Title: Dmel\CG12171 RE01652p, Drosophila melanogaster [Q9VNF3]

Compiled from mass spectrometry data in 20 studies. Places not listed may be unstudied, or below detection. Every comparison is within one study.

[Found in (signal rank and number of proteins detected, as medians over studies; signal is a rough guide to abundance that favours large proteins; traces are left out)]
  prepupa  rank 420 of 6900 (1 study)
  midgut  rank 220 of 1400 (3 studies, 190 to 630)
  larva  rank 530 of 5100 (2 studies, 250 to 800)
  S2R+ cells  rank 710 of 4200 (1 study)
  whole body  rank 740 of 4300 (2 studies, 700 to 780)
  S2 cells  rank 440 of 1400 (1 study)
  S2 cells (Drosophila melanogaster with Cricket paralysis virus)  rank 440 of 1400 (1 study)
  testis  rank 1200 of 5700 (1 study)
  head  rank 1300 of 5300 (3 studies, 690 to 2000)
  embryo  rank 830 of 1600 (1 study)
  male accessory gland  rank 1100 of 1600 (1 study)
  flight muscle  rank 1500 of 2200 (1 study)

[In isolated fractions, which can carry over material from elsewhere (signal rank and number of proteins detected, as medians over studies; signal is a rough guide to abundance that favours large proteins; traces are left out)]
  L2-4 cells, cytoplasm  rank 230 of 3300 (1 study)
  L2-4 cells, membranes  rank 380 of 3900 (1 study)
  L2-4 cells, soluble nuclear extract  rank 460 of 3800 (1 study)
  L2-4 cells, chromatin  rank 530 of 3400 (1 study)

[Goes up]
  dissected guts of adult male Drosophila melanogaster | P. entomophila infection (6 h) vs uninfected | 1.9-fold (n=5)
  dissected guts of adult male Drosophila melanogaster | P. entomophila infection (16 h) vs uninfected | 2.3-fold (n=5)
  dissected guts of adult female Drosophila melanogaster | P. entomophila infection (16 h) vs uninfected | 2.3-fold (n=5)
  whole Drosophila melanogaster flies | Acetobacter recolonization vs germ-free | 1.5-fold (n=3)
  wing imaginal discs of third-instar larvae of Drosophila melanogaster | RpS3 heterozygous mutant vs wild type | 1.8-fold (n=3)

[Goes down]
  wing imaginal discs of third-instar larvae of Drosophila melanogaster | additional heterozygous Xrp1 M2-73 mutation vs RpS3 heterozygous mutant alone | 1.8-fold (n=3)

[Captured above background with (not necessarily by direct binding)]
  anti-GFP pull-downs from Drosophila S2 cells vs anti-GFP pull-downs from Drosophila S2 cells expressing GFP | detour:GFP pull-down vs GFP alone | quantified only in detour:GFP (n=3)

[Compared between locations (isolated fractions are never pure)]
  Drosophila melanogaster | jump muscle vs flight muscle | 1.4-fold lower (n=2)